**Calcium uniporter regulatory subunit MCUb, mitochondrial (Mcub), Mus musculus**

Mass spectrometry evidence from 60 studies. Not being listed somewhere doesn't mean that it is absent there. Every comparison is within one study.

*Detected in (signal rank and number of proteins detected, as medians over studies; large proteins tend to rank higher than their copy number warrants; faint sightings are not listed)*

- peritoneal macrophages: no. 1800 of 6800 (1 study)
- KP-1 cells: no. 1500 of 3600 (1 study)
- KPK cells: no. 1700 of 3700 (1 study)
- colon epithelium (Mus musculus with Citrobacter rodentium): no. 2400 of 6300 (1 study)
- immortalized bone marrow-derived macrophages: no. 2400 of 5100 (1 study)
- lung fibroblasts: no. 3000 of 7100 (1 study)
- hippocampal neurons: no. 3200 of 8000 (1 study)
- NIH-3T3 cells: no. 2400 of 4400 (4 studies, 1600 to 3000)
- fibroblasts: no. 2900 of 6400 (2 studies, 2300 to 3600)
- bone marrow-derived macrophages: no. 3000 of 6500 (3 studies, 2500 to 3700)
- Neuro-2a cells: no. 3200 of 6900 (3 studies, 2200 to 3700)
- E0771 cells: no. 3000 of 6000 (1 study)
- late 2-cell embryo: no. 2800 of 5200 (2 studies, 2700 to 3000)
- J774A.1 cells: no. 3200 of 5900 (1 study)
- RAW264.7 cells: no. 3300 of 6200 (1 study)
- late 1-cell embryo: no. 3000 of 5200 (2 studies, 2800 to 3300)
- embryonic fibroblasts: no. 3500 of 6900 (10 studies, middle half 3000 to 4100)
- C2C12 cells: no. 3600 of 7200 (1 study)
- MII oocytes: no. 3100 of 5200 (2 studies, 2800 to 3300)
- pericytes: no. 3000 of 5000 (1 study)
- preosteoclasts: no. 3300 of 5600 (1 study)
- dorsal root ganglion: no. 4200 of 7900 (3 studies, 2700 to 5500)
- hippocampus: no. 4000 of 7300 (3 studies, 3900 to 4900)
- ML-1 cells: no. 4100 of 7000 (1 study)
- Th2 cells: no. 4200 of 7200 (1 study)
- primary myoblasts: no. 3800 of 6000 (1 study)
- podocytes: no. 4300 of 7400 (1 study)
- gonadal white adipocytes: no. 4400 of 7600 (1 study)
- MutuDC cells: no. 4100 of 6400 (1 study)
- NSC-34 cells: no. 4100 of 6300 (1 study)
- BV-2 cells: no. 4800 of 8100 (1 study)
- IMG microglial cells: no. 4600 of 7300 (1 study)
- bone marrow inflammatory monocytes: no. 4500 of 6700 (1 study)
- cultured microglia: no. 4800 of 7000 (1 study)
- intestinal epithelial cells: no. 5000 of 7300 (1 study)
- spinal cord macrophages: no. 5400 of 8400 (1 study)
- thalamus: no. 6100 of 8800 (1 study)

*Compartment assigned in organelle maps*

- mitochondrion: RAW264.7 cells

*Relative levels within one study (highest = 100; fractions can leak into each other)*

- olfactory bulb 100, septum 84, hippocampus 72, striatum 40, down to cerebellum 13
- fractions of 4T1 cells: blebbisomes 100, motile vesicles 86, 2800 g pellet 81, large extracellular vesicles 12

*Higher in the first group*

- membrane fraction of bone marrow cells from INR leukemic mice co-cultured with bone marrow endothelial cells | Compound 27 Elovl1 inhibitor (7 days) vs vehicle | 2.1× (n=3)
- EpCAM+ colonic epithelial cells sorted from distal colon of C57BL/6 mice | wild-type C. rodentium-attached cells (6 dpi) vs uninfected | 3.8× (n=3)
- EpCAM+ colonic epithelial cells sorted from distal colon of C57BL/6 mice | CRM12 C. rodentium-attached cells (6 dpi) vs uninfected | 3× (n=3)
- mouse embryonic fibroblasts and early iPSC colonies during reprogramming with Yamanaka factors | CYLD-deficient vs wild-type, day 3 of reprogramming | 2× (n=3)
- mouse embryonic fibroblasts and early iPSC colonies during reprogramming with Yamanaka factors | CYLD-deficient vs wild-type, day 4 of reprogramming | 2× (n=3)
- mouse EPP2 pancreatic cancer cells with doxycycline-induced Cas9 | Elp3 knockout vs control, both with 50 nM rapamycin | 1.6× (n=5)
- intestinal epithelial cells isolated from the colon of mice | wild-type Citrobacter rodentium infection vs uninfected | 1.9× (n=2)
- quiescent primary lung fibroblasts from mice, grown to confluence in culture | 32 °C vs 37 °C, both in 350 mOsm/l medium | 1.4× (n=2)
- oocytes isolated from mouse ovaries | postnatal day 5 vs day 2 | quantified only in P5 (n=6)

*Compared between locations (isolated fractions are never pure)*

- extracellular vesicles from mouse 4T1 breast cancer cells | MoVes vs small EVs | quantified only in MoVes (n=3)
- extracellular vesicles from mouse 4T1 breast cancer cells | MoVes vs large EVs | 6.4× higher (n=3)